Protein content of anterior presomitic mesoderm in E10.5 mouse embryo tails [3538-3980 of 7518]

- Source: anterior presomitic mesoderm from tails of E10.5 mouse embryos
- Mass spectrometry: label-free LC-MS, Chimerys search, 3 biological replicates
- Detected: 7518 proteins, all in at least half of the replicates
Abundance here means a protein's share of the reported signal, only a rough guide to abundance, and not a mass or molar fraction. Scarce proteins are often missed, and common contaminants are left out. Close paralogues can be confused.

- Naaa Putative uncharacterized protein  18 ppm
- Brox BRO1 domain-containing protein BROX  18 ppm
- Dpy30 Protein dpy-30 homolog  18 ppm
- Prl8a2 Decidual PRL-related protein  18 ppm
- Septin10 Septin 10  18 ppm
- Sptb Spectrin beta chain  18 ppm
- Tmem87a Transmembrane protein 87A  18 ppm
- Nck2 Cytoplasmic protein NCK2  18 ppm
- Tspan6 Tetraspanin-6  18 ppm
- Mrpl22 Large ribosomal subunit protein uL22m  18 ppm
- Fmnl2 Formin-like protein 2  18 ppm
- Hira Protein HIRA  18 ppm
- Engase Cytosolic endo-beta-N-acetylglucosaminidase  18 ppm
- Ptpn6 Tyrosine-protein phosphatase non-receptor type  18 ppm
- Tollip Putative uncharacterized protein  18 ppm
- Mipep Mitochondrial intermediate peptidase  18 ppm
- Ndufa11 NADH dehydrogenase [ubiquinone] 1 alpha subcomplex subunit 11  18 ppm
- Dhodh Dihydroorotate dehydrogenase (quinone), mitochondrial  18 ppm
- Zfpl1 Zinc finger protein-like 1  18 ppm
- Guk1 Guanylate kinase  18 ppm
- Peg3 Paternally-expressed gene 3 protein  18 ppm
- Dmac2l ATP synthase subunit s, mitochondrial  18 ppm
- Eif4e2 Eukaryotic translation initiation factor 4E type 2  18 ppm
- Wasf1 Actin-binding protein WASF1  18 ppm
- Orc1 Putative uncharacterized protein  18 ppm
- 2410002F23Rik RIKEN cDNA 2410002F23 gene  18 ppm
- Crip2 Cysteine-rich protein 2  18 ppm
- Prkag1 Putative uncharacterized protein  18 ppm
- Ep300 Histone acetyltransferase p300  18 ppm
- Vamp7 Vesicle-associated membrane protein 7  18 ppm
- Nfs1 Cysteine desulfurase  18 ppm
- Pmf1 Polyamine-modulated factor 1  18 ppm
- Tmed4 Transmembrane emp24 domain-containing protein 4  18 ppm
- Dynll2 Dynein light chain 2, cytoplasmic  18 ppm
- Zfand6 AN1-type zinc finger protein 6  18 ppm
- Cwc27 Spliceosome-associated protein CWC27 homolog  18 ppm
- Rnf113a2 Ring finger protein 113A2  18 ppm
- Pycr1 Pyrroline-5-carboxylate reductase 1, mitochondrial  17 ppm
- Sptlc2 Serine palmitoyltransferase 2  17 ppm
- Patl1 Protein PAT1 homolog 1  17 ppm
- Nudt3 Diphosphoinositol polyphosphate phosphohydrolase 1  17 ppm
- Mrpl41 Large ribosomal subunit protein mL41  17 ppm
- Gpn1 GPN-loop GTPase 1  17 ppm
- Lnpk Endoplasmic reticulum junction formation protein lunapark  17 ppm
- Znf687 Zinc finger protein 687  17 ppm
- Polr2f DNA-directed RNA polymerases I, II, and III subunit RPABC2  17 ppm
- Cabin1 Calcineurin binding protein 1  17 ppm
- Ccdc12 Coiled-coil domain-containing protein 12  17 ppm
- Mrpl58 Large ribosomal subunit protein mL62  17 ppm
- Pnpla8 Calcium-independent phospholipase A2-gamma  17 ppm
- Phc2 Polyhomeotic-like protein 2  17 ppm
- Kif3a Kinesin-like protein  17 ppm
- Ppp3ca Protein phosphatase 3 catalytic subunit alpha  17 ppm
- Ncaph2 Condensin-2 complex subunit H2  17 ppm
- Bphl Putative uncharacterized protein  17 ppm
- Anks1 Ankyrin repeat and SAM domain-containing protein 1A  17 ppm
- D8Ertd738e Leydig cell tumor 10 kDa protein homolog  17 ppm
- Wee1 Wee1-like protein kinase  17 ppm
- Psmg4 Proteasome assembly chaperone 4  17 ppm
- Akt1s1 Proline-rich AKT1 substrate 1  17 ppm
- Dr1 Putative uncharacterized protein  17 ppm
- Raf1 RAF proto-oncogene serine/threonine-protein kinase  17 ppm
- Babam1 BRISC and BRCA1-A complex member 1  17 ppm
- Tmem167a Protein kish-A  17 ppm
- Wac WW domain-containing adapter protein with coiled-coil  17 ppm
- Lsm7 U6 snRNA-associated Sm-like protein LSm7  17 ppm
- Ddx11 ATP-dependent DNA helicase DDX11  17 ppm
- Nsrp1 Nuclear speckle splicing regulatory protein 1  17 ppm
- Pnkp Bifunctional polynucleotide phosphatase/kinase  17 ppm
- Mrps18b Small ribosomal subunit protein mS40  17 ppm
- Prepl Prolyl endopeptidase-like  17 ppm
- Rnf7 RING-box protein 2  17 ppm
- Wdr45b WD repeat domain phosphoinositide-interacting protein 3  17 ppm
- Ddx31 ATP-dependent DNA helicase DDX31  17 ppm
- Fkbp15 FK506-binding protein 15  17 ppm
- Dlg3 Discs, large homolog 3 (Drosophila), isoform CRA_c  17 ppm
- Pcdh19 Protocadherin-19  17 ppm
- Lamtor2 Ragulator complex protein LAMTOR2  17 ppm
- Prxl2a Putative uncharacterized protein  17 ppm
- Sik3 Serine/threonine-protein kinase SIK3  17 ppm
- Nf1 Neurofibromin  17 ppm
- Herc2 E3 ubiquitin-protein ligase HERC2  17 ppm
- Rtf2 Putative uncharacterized protein  17 ppm
- Ly75 Lymphocyte antigen 75  17 ppm
- Naa30 N-alpha-acetyltransferase 30  17 ppm
- Flot1 Flotillin-1  17 ppm
- Zswim8 Zinc finger SWIM domain-containing protein 8  17 ppm
- Epcam Epithelial cell adhesion molecule  17 ppm
- Rad51 DNA repair protein RAD51 homolog 1  17 ppm
- Uggt2 UDP-glucose glycoprotein glucosyltransferase 2  17 ppm
- Limd1 LIM domain-containing protein 1  17 ppm
- Ovca2 Esterase OVCA2  17 ppm
- Clip2 CAP-Gly domain-containing linker protein 2  17 ppm
- Mxra7 Matrix-remodeling-associated protein 7  17 ppm
- Ect2 Protein ECT2  17 ppm
- Tbce Tubulin-specific chaperone E  17 ppm
- Gga1 ADP-ribosylation factor-binding protein GGA1  17 ppm
- DSCC1 Sister chromatid cohesion protein DCC1  17 ppm
- Cox17 Cytochrome c oxidase copper chaperone  17 ppm
- Taco1 Translational activator of cytochrome c oxidase 1  17 ppm
- Fech Ferrochelatase, mitochondrial  17 ppm
- Mrps36 28S ribosomal protein S36, mitochondrial  17 ppm
- Snx9 Sorting nexin  17 ppm
- Lrp4 Low-density lipoprotein receptor-related protein 4  17 ppm
- Txnl4a Thioredoxin-like protein 4A  17 ppm
- Kcmf1 E3 ubiquitin-protein ligase KCMF1  17 ppm
- Brk1 Protein BRICK1  17 ppm
- Tmem209 Transmembrane protein 209  17 ppm
- Ciz1 CDKN1A interacting zinc finger protein 1  17 ppm
- Ttc1 Tetratricopeptide repeat protein 1  17 ppm
- Pecr Peroxisomal trans-2-enoyl-CoA reductase  17 ppm
- Mrps28 Small ribosomal subunit protein bS1m  17 ppm
- Ube2q1 Ubiquitin-conjugating enzyme E2 Q1  17 ppm
- Tamm41 Phosphatidate cytidylyltransferase, mitochondrial  17 ppm
- Gpaa1 GPI-anchor transamidase component GPAA1  17 ppm
- Chd5 Chromodomain-helicase-DNA-binding protein 5  17 ppm
- Sap30 Histone deacetylase complex subunit SAP30  17 ppm
- Hebp1 Heme binding protein 1  16 ppm
- Rmdn1 Regulator of microtubule dynamics protein 1  16 ppm
- Dbr1 Lariat debranching enzyme  16 ppm
- Znf830 Zinc finger protein 830  16 ppm
- Mvk Mevalonate kinase  16 ppm
- Zfp871 MKIAA3006 protein  16 ppm
- Acsl1 Long-chain-fatty-acid--CoA ligase 1  16 ppm
- Mtf2 Metal-response element-binding transcription factor 2  16 ppm
- Psph Phosphoserine phosphatase  16 ppm
- Iah1 Isoamyl acetate-hydrolyzing esterase 1 homolog  16 ppm
- Lgmn Legumain  16 ppm
- Stk38l Serine/threonine-protein kinase 38-like  16 ppm
- Zmym3 Zinc finger MYM-type protein 3  16 ppm
- Cyria CYFIP-related Rac1 interactor A  16 ppm
- Cd81 CD81 antigen  16 ppm
- Rbm34 RNA-binding protein 34  16 ppm
- Tasor Protein TASOR  16 ppm
- Rpia Ribose-5-phosphate isomerase  16 ppm
- Atg4b Cysteine protease  16 ppm
- Srpk2 SRSF protein kinase 2  16 ppm
- Baz2a Bromodomain adjacent to zinc finger domain protein 2A  16 ppm
- Yes1 Tyrosine-protein kinase Yes  16 ppm
- Dohh Deoxyhypusine hydroxylase  16 ppm
- Frzb Secreted frizzled-related protein 3  16 ppm
- Gins1 DNA replication complex GINS protein PSF1  16 ppm
- Drosha Ribonuclease 3  16 ppm
- Habp2 Factor VII-activating protease  16 ppm
- Sparcl1 SPARC-like protein 1  16 ppm
- Rnf25 E3 ubiquitin-protein ligase RNF25  16 ppm
- Rasa3 Ras GTPase-activating protein 3  16 ppm
- Preb Prolactin regulatory element binding, isoform CRA_c  16 ppm
- Trappc5 Trafficking protein particle complex subunit 5  16 ppm
- Bcar1 Putative uncharacterized protein  16 ppm
- Yeats2 YEATS domain-containing protein 2  16 ppm
- Atp6v1g1 V-type proton ATPase subunit G 1  16 ppm
- Stxbp4 Syntaxin-binding protein 4  16 ppm
- Mllt10 Protein AF-10  16 ppm
- Tanc1 Tanc1 protein  16 ppm
- Hoxd12 Homeobox protein Hox-D12  16 ppm
- 1700037H04Rik RIKEN cDNA 1700037H04 gene  16 ppm
- Trio Triple functional domain protein  16 ppm
- Arl14ep ARL14 effector protein  16 ppm
- Nusap1 Nucleolar and spindle-associated protein 1  16 ppm
- Mmp14 Matrix metalloproteinase-14  16 ppm
- Fmnl3 Formin-like protein 3  16 ppm
- Reep3 Receptor expression-enhancing protein 3  16 ppm
- Commd9 COMM domain-containing protein 9  16 ppm
- Cc2d1b Coiled-coil and C2 domain-containing protein 1B  16 ppm
- Ascc1 Activating signal cointegrator 1 complex subunit 1  16 ppm
- Rab5b small monomeric GTPase  16 ppm
- Ttc9c Tetratricopeptide repeat protein 9C  16 ppm
- Kin DNA/RNA-binding protein KIN17  16 ppm
- Kif18a Kinesin-like protein KIF18A  16 ppm
- Stx5 Syntaxin-5  16 ppm
- Stat1 Signal transducer and activator of transcription  16 ppm
- Trim71 E3 ubiquitin-protein ligase TRIM71  16 ppm
- Znf385a Zinc finger protein 385A  16 ppm
- Vps52 Vacuolar protein sorting 52  16 ppm
- Prkag2 Protein kinase, AMP-activated, gamma 2 non-catalytic subunit, isoform CRA_c  16 ppm
- Mlf2 Putative uncharacterized protein  16 ppm
- Gys1 Glycogen [starch] synthase, muscle  16 ppm
- Pdp2 MKIAA1348 protein  16 ppm
- Smg8 Nonsense-mediated mRNA decay factor SMG8  16 ppm
- Polr3f Putative uncharacterized protein  16 ppm
- Slu7 Pre-mRNA-splicing factor SLU7  16 ppm
- Q91V76 Ester hydrolase C11orf54 homolog  16 ppm
- Tfb1m Dimethyladenosine transferase 1, mitochondrial  16 ppm
- Casc3 Protein CASC3  16 ppm
- Stk39 Serine/threonine kinase 39, STE20/SPS1 homolog (Yeast)  16 ppm
- Q3TMV8 DCN1-like protein  16 ppm
- Cyth2 Cytohesin-2  16 ppm
- Cenph Centromere protein H  16 ppm
- Dnmt3b DNA cytosine methyltransferase 3b6  16 ppm
- A1E5T5 Tctex-1  16 ppm
- Rfx1 MHC class II regulatory factor RFX1  16 ppm
- 0610010K14Rik RIKEN cDNA 0610010K14 gene  16 ppm
- Vps11 Vacuolar protein sorting-associated protein 11 homolog  16 ppm
- Lonp2 Lon protease homolog 2, peroxisomal  16 ppm
- Trim25 Putative uncharacterized protein  16 ppm
- Cdk17 Cyclin-dependent kinase 17  16 ppm
- Uevld Ubiquitin-conjugating enzyme E2 variant 3  16 ppm
- Taf6 Transcription initiation factor TFIID subunit 6  16 ppm
- Phf3 PHD finger protein 3  16 ppm
- Scaf4 SR-related and CTD-associated factor 4  16 ppm
- Eif2d Eukaryotic translation initiation factor 2D  16 ppm
- Mrps15 Small ribosomal subunit protein uS15m  16 ppm
- Gclm Glutamate--cysteine ligase regulatory subunit  16 ppm
- Ddx49 Probable ATP-dependent RNA helicase DDX49  16 ppm
- Tmem132c Transmembrane protein 132C  16 ppm
- Rbl1 Retinoblastoma-like protein 1  16 ppm
- Ss18 Protein SSXT  15 ppm
- Samd4b Protein Smaug homolog 2  15 ppm
- Ung Uracil-DNA glycosylase  15 ppm
- Soat1 O-acyltransferase  15 ppm
- Ap4e1 AP-4 complex subunit epsilon-1  15 ppm
- Unc119b Protein unc-119 homolog B  15 ppm
- Slc7a5 Putative uncharacterized protein  15 ppm
- Cdc20 Cell division cycle protein 20 homolog  15 ppm
- Exoc2 Exocyst complex component 2  15 ppm
- Wdr55 WD repeat-containing protein 55  15 ppm
- Casp2 Caspase-2  15 ppm
- Septin3 Neuronal-specific septin-3  15 ppm
- Rfk Riboflavin kinase  15 ppm
- Mphosph8 M-phase phosphoprotein 8  15 ppm
- Coa7 Cytochrome c oxidase assembly factor 7  15 ppm
- Mios GATOR2 complex protein MIOS  15 ppm
- Terf2 Telomeric repeat-binding factor 2  15 ppm
- Polr3c DNA-directed RNA polymerase III subunit RPC3  15 ppm
- Mrpl40 Large ribosomal subunit protein mL40  15 ppm
- Kif13b Kinesin family member 13B  15 ppm
- Glipr2 Golgi-associated plant pathogenesis-related protein 1  15 ppm
- Chst14 Carbohydrate sulfotransferase  15 ppm
- Chchd6 MICOS complex subunit Mic25  15 ppm
- Mfge8 Lactadherin  15 ppm
- Rps19bp1 Active regulator of SIRT1  15 ppm
- Trappc4 Putative uncharacterized protein  15 ppm
- Clstn1 Calsyntenin-1  15 ppm
- Mpp2 MAGUK p55 subfamily member 2  15 ppm
- Exoc3 Exocyst complex component 3  15 ppm
- Hoxa13 Homeobox protein Hox-A13  15 ppm
- Mrps21 MCG16762, isoform CRA_a  15 ppm
- Tbk1 TANK-binding kinase 1  15 ppm
- Brat1 BRCA1-associated ATM activator 1  15 ppm
- Cdk2ap1 Cyclin-dependent kinase 2-associated protein 1  15 ppm
- Uhrf2 E3 ubiquitin-protein ligase UHRF2  15 ppm
- Map1lc3b Microtubule-associated protein 1 light chain 3 beta  15 ppm
- Nom1 Nucleolar MIF4G domain-containing protein 1  15 ppm
- Bcas3 BCAS3 microtubule associated cell migration factor  15 ppm
- Mycbp c-Myc-binding protein  15 ppm
- Ppig Peptidyl-prolyl isomerase G (Cyclophilin G)  15 ppm
- Pam16 Mitochondrial import inner membrane translocase subunit TIM16  15 ppm
- Ppp2r5c Serine/threonine-protein phosphatase 2A 56 kDa regulatory subunit gamma isoform  15 ppm
- Meaf6 Chromatin modification-related protein MEAF6  15 ppm
- Fnbp1 Formin-binding protein 1  15 ppm
- Fastkd5 FAST kinase domain-containing protein 5, mitochondrial  15 ppm
- Auts2 Autism susceptibility gene 2 protein homolog  15 ppm
- Galk2 Putative uncharacterized protein  15 ppm
- Vps33a Vacuolar protein sorting-associated protein 33A  15 ppm
- Cdc26 Anaphase-promoting complex subunit CDC26  15 ppm
- Usp28 Ubiquitin carboxyl-terminal hydrolase 28  15 ppm
- Gpx8 Probable glutathione peroxidase 8  15 ppm
- Arl6 ADP-ribosylation factor-like protein 6  15 ppm
- Mrps17 Small ribosomal subunit protein uS17m  15 ppm
- Eipr1 EARP and GARP complex-interacting protein 1  15 ppm
- Cog6 Conserved oligomeric Golgi complex subunit 6  15 ppm
- Neo1 Neogenin  15 ppm
- Numb Protein numb homolog  15 ppm
- Stk4 Serine/threonine-protein kinase 4  15 ppm
- Nipsnap1 Protein NipSnap homolog 1  15 ppm
- Gphn Gephyrin  15 ppm
- Haus4 HAUS augmin-like complex subunit 4  15 ppm
- Abcb10 ATP-binding cassette sub-family B member 10, mitochondrial  15 ppm
- Sqstm1 Sequestosome-1  15 ppm
- Setd7 Histone-lysine N-methyltransferase SETD7  15 ppm
- Nectin2 Nectin-2  15 ppm
- Triobp TRIO and F-actin-binding protein  15 ppm
- Wdr76 WD repeat-containing protein 76  15 ppm
- Trmt61a tRNA (adenine(58)-N(1))-methyltransferase catalytic subunit TRMT61A  15 ppm
- Prpf18 Pre-mRNA-splicing factor 18  15 ppm
- Q80X32 UPF0461 protein C5orf24 homolog  15 ppm
- Tsen15 tRNA-splicing endonuclease subunit SEN15  15 ppm
- Exoc8 Exocyst complex component 8  15 ppm
- Mrpl23 Large ribosomal subunit protein uL23m  15 ppm
- Mrps12 Small ribosomal subunit protein uS12m  15 ppm
- Ergic3 Endoplasmic reticulum-Golgi intermediate compartment protein 3  15 ppm
- Nptn Neuroplastin  15 ppm
- Kctd12 BTB/POZ domain-containing protein KCTD12  15 ppm
- Slbp Histone RNA hairpin-binding protein  15 ppm
- Ranbp10 Ran-binding protein 10  15 ppm
- Emc7 RIKEN cDNA 2900064A13, isoform CRA_b  15 ppm
- Sdcbp Syntenin-1  15 ppm
- Abhd12 Lysophosphatidylserine lipase ABHD12  15 ppm
- Csnk1d Casein kinase I isoform delta  15 ppm
- Rufy1 RUN and FYVE domain-containing protein 1  15 ppm
- Spacdr Putative uncharacterized protein  15 ppm
- Mrps16 Small ribosomal subunit protein bS16m  15 ppm
- Mrps11 28S ribosomal protein S11, mitochondrial  15 ppm
- Khnyn Protein KHNYN  15 ppm
- Erbb2 Receptor tyrosine-protein kinase erbB-2  15 ppm
- Ndufaf1 Complex I intermediate-associated protein 30, mitochondrial  15 ppm
- Lrrfip2 Leucine-rich repeat flightless-interacting protein 2  15 ppm
- Mogat2 2-acylglycerol O-acyltransferase 2  15 ppm
- Diablo Diablo IAP-binding mitochondrial protein  15 ppm
- Foxk1 Forkhead box protein K1  15 ppm
- Coasy Bifunctional coenzyme A synthase  15 ppm
- Tfap4 Activator protein 4  15 ppm
- Hjurp Holliday junction recognition protein  14 ppm
- Lpgat1 MKIAA0205 protein  14 ppm
- Synj2bp Synaptojanin-2-binding protein  14 ppm
- Nol4l Nucleolar protein 4-like  14 ppm
- Slc39a10 Zinc transporter ZIP10  14 ppm
- Scoc Short coiled-coil protein  14 ppm
- Rela Transcription factor p65  14 ppm
- Ctsl Procathepsin L  14 ppm
- Pi4kb Phosphatidylinositol 4-kinase beta  14 ppm
- Gpatch4 G patch domain-containing protein 4  14 ppm
- Tmem165 Putative divalent cation/proton antiporter TMEM165  14 ppm
- Necap1 MFLJ00061 protein  14 ppm
- Fstl1 Follistatin-related protein 1  14 ppm
- Tpmt Thiopurine S-methyltransferase  14 ppm
- Kif7 Kinesin-like protein KIF7  14 ppm
- Cdca5 Sororin  14 ppm
- Slc25a20 Solute carrier family 25 (Mitochondrial carnitine/acylcarnitine translocase), member 20  14 ppm
- Acss2 Acetyl-coenzyme A synthetase, cytoplasmic  14 ppm
- Trim9 E3 ubiquitin-protein ligase TRIM9  14 ppm
- Sbf1 Myotubularin-related protein 5  14 ppm
- Cdkn1c Cyclin-dependent kinase inhibitor 1C  14 ppm
- Kank1 KN motif and ankyrin repeat domains 1  14 ppm
- Sepsecs O-phosphoseryl-tRNA(Sec) selenium transferase  14 ppm
- Atp1b1 Sodium/potassium-transporting ATPase subunit beta-1  14 ppm
- Maz Myc-associated zinc finger protein  14 ppm
- Abcg2 ATP-binding cassette sub-family G member 2  14 ppm
- Flot2 Flotillin-2  14 ppm
- Pdxk Pyridoxal kinase  14 ppm
- Mt2 Metallothionein-2  14 ppm
- Mapk7 Mitogen-activated protein kinase 7  14 ppm
- Atl3 Atlastin-3  14 ppm
- Stxbp3 Syntaxin-binding protein 3  14 ppm
- Nsmaf Protein FAN  14 ppm
- Rxrb Retinoid X receptor beta  14 ppm
- Dennd4c DENN domain-containing protein 4C  14 ppm
- Kctd10 BTB/POZ domain-containing adapter for CUL3-mediated RhoA degradation protein 3  14 ppm
- Armt1 Damage-control phosphatase ARMT1  14 ppm
- Isg20l2 Interferon-stimulated 20 kDa exonuclease-like 2  14 ppm
- Slc7a6 Y+L amino acid transporter 2  14 ppm
- Lclat1 Lclat1 protein  14 ppm
- Med20 Mediator of RNA polymerase II transcription subunit 20  14 ppm
- Ccnt1 Cyclin-T1  14 ppm
- Dhcr7 7-dehydrocholesterol reductase  14 ppm
- Mcl1 Induced myeloid leukemia cell differentiation protein Mcl-1 homolog  14 ppm
- E2f4 Transcription factor E2F4  14 ppm
- Nbdy RIKEN cDNA 2210013O21 gene  14 ppm
- Thbs1 Putative uncharacterized protein  14 ppm
- Grpel2 GrpE protein homolog 2, mitochondrial  14 ppm
- Prkd3 Serine/threonine-protein kinase  14 ppm
- Snx17 Sorting nexin-17  14 ppm
- Shcbp1 SHC SH2 domain-binding protein 1  14 ppm
- Abhd10 Palmitoyl-protein thioesterase ABHD10, mitochondrial  14 ppm
- Repin1 Replication initiator 1  14 ppm
- Ptcd2 Pentatricopeptide repeat-containing protein 2, mitochondrial  14 ppm
- Zfp148 Zinc finger protein 148  14 ppm
- Gatd1 Glutamine amidotransferase-like class 1 domain-containing protein 1  14 ppm
- Mta3 Metastasis-associated protein MTA3  14 ppm
- Smpd2 Sphingomyelin phosphodiesterase 2  14 ppm
- Suds3 Sin3 histone deacetylase corepressor complex component SDS3  14 ppm
- Gtse1 G two S phase expressed protein 1, isoform CRA_a  14 ppm
- Cracd Capping protein-inhibiting regulator of actin dynamics  14 ppm
- Polr1d DNA-directed RNA polymerases I and III subunit RPAC2  14 ppm
- Rab23 Putative uncharacterized protein  14 ppm
- Cetn3 Centrin-3  14 ppm
- Haus1 HAUS augmin-like complex subunit 1  14 ppm
- Phf10 PHD finger protein 10  14 ppm
- Cltb Clathrin light chain  14 ppm
- Coro1a Coronin  14 ppm
- Tprkb EKC/KEOPS complex subunit Tprkb  14 ppm
- Mrps33 Small ribosomal subunit protein mS33  14 ppm
- Trappc6b Trafficking protein particle complex subunit 6B  14 ppm
- Tgm2 Protein-glutamine gamma-glutamyltransferase 2  14 ppm
- Sdf2l1 Stromal cell-derived factor 2-like protein 1  14 ppm
- Dhx33 ATP-dependent RNA helicase DHX33  14 ppm
- Armc1 Armadillo repeat-containing protein 1  14 ppm
- Pank4 4'-phosphopantetheine phosphatase  14 ppm
- Tubgcp6 Gamma-tubulin complex component 6  14 ppm
- Irf3 Interferon regulatory factor 3, isoform CRA_a  14 ppm
- Atp6v1d V-type proton ATPase subunit D  14 ppm
- Gm50364 Haloacid dehalogenase-like hydrolase domain-containing protein 2  14 ppm
- Fam107b Protein FAM107B  14 ppm
- Tssc4 U5 small nuclear ribonucleoprotein TSSC4  14 ppm
- Ecsit Evolutionarily conserved-signaling intermediate in Toll pathway, mitochondrial  14 ppm
- Cep170b Centrosomal protein of 170 kDa protein B  14 ppm
- Ankrd52 Serine/threonine-protein phosphatase 6 regulatory ankyrin repeat subunit C  14 ppm
- Gfm2 Ribosome-releasing factor 2, mitochondrial  14 ppm
- Ciao2b Cytosolic iron-sulfur assembly component 2B  14 ppm
- Fam3c Fam3c protein  14 ppm
- Cnnm3 Metal transporter CNNM3  14 ppm
- Pdk1 Pdk1 protein  14 ppm
- Cep97 Centrosomal protein of 97 kDa  14 ppm
- C1d Nuclear nucleic acid-binding protein C1D  14 ppm
- Mtmr9 Myotubularin-related protein 9  14 ppm
- Tns3 Tensin-3  14 ppm
- Fancd2 Fanconi anemia group D2 protein homolog  14 ppm
- Tmco1 Calcium load-activated calcium channel  14 ppm
- Ralgps2 Ras-specific guanine nucleotide-releasing factor RalGPS2  14 ppm
- Gemin6 Gem-associated protein 6  14 ppm
- Mrpl14 Large ribosomal subunit protein uL14m  14 ppm
- Bcr Breakpoint cluster region protein  13 ppm
- Hebp2 Heme-binding protein 2  13 ppm
- Nt5c3a Cytosolic 5'-nucleotidase 3A  13 ppm
- Ccna2 Cyclin-A2  13 ppm
- Pls1 Plastin-1  13 ppm
- Vkorc1l1 Vitamin K epoxide reductase complex subunit 1-like protein 1  13 ppm
- Leng8 Leukocyte receptor cluster (LRC) member 8, isoform CRA_a  13 ppm
- Jmy Junction-mediating and -regulatory protein  13 ppm
- Jade3 Protein Jade-3  13 ppm
- Echdc1 Ethylmalonyl-CoA decarboxylase  13 ppm
- Raph1 Ras association (RalGDS/AF-6) and pleckstrin homology domains 1  13 ppm
- Dnajb12 DnaJ homolog subfamily B member 12  13 ppm
- Rhpn2 Rhophilin-2  13 ppm
- Tmed5 Transmembrane emp24 protein transport domain containing 5  13 ppm
- Sra1 Steroid receptor RNA activator 1  13 ppm
- Tubal3 Tubulin alpha chain-like 3  13 ppm
- Asah1 Putative uncharacterized protein  13 ppm
- Trp53rkb MCG14605, isoform CRA_c  13 ppm
- Osbpl1a Oxysterol-binding protein-related protein 1  13 ppm
- Emsy BRCA2-interacting transcriptional repressor EMSY  13 ppm
- Dnajc24 DnaJ homolog subfamily C member 24  13 ppm
- Arid4b AT-rich interactive domain-containing protein 4B  13 ppm
- Cxxc1 CXXC finger 1 (PHD domain), isoform CRA_f  13 ppm
- Rabggtb Geranylgeranyl transferase type-2 subunit beta  13 ppm
- Kbtbd2 MKIAA1489 protein  13 ppm
- Man2c1 Alpha-mannosidase  13 ppm
- P4ha2 Procollagen-proline, 2-oxoglutarate 4-dioxygenase (Proline 4-hydroxylase), alpha II polypeptide, isoform CRA_f  13 ppm
- Nepro Nucleolus and neural progenitor protein  13 ppm
- Arpc5 Actin-related protein 2/3 complex subunit 5  13 ppm
- Irs1 Insulin receptor substrate 1  13 ppm
- Sde2 Splicing regulator SDE2  13 ppm
- Rere Arginine-glutamic acid dipeptide repeats protein  13 ppm
- Ascc2 Activating signal cointegrator 1 complex subunit 2  13 ppm
- Dpcd Protein DPCD  13 ppm
- Pole3 DNA polymerase epsilon subunit 3  13 ppm
- Snip1 Smad nuclear-interacting protein 1  13 ppm
- Ap5m1 AP-5 complex subunit mu-1  13 ppm
- Pan2 PAN2-PAN3 deadenylation complex catalytic subunit Pan2  13 ppm
- Senp7 Sentrin-specific protease 7  13 ppm
- Plxna2 Plexin-A2  13 ppm
- Tmf1 TATA element modulatory factor  13 ppm